Prp31-15.5k-U4 Snrna Complex family protein (TGGT1_236580) in Toxoplasma gondii

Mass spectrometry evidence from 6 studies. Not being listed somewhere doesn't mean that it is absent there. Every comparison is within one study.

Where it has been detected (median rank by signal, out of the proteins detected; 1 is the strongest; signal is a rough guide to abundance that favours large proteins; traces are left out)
• tachyzoites — rank 690 of 4400 (3 studies, 640 to 930)
• cultured cells — rank 600 of 2600 (1 study)

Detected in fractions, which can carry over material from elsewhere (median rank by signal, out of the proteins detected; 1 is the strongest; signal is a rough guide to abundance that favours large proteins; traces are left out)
• tachyzoites, cytoskeleton — rank 130 of 980 (1 study)
• tachyzoites, secreted proteins — rank 120 of 610 (1 study)
• tachyzoites, vesicle-depleted supernatant — rank 130 of 510 (1 study)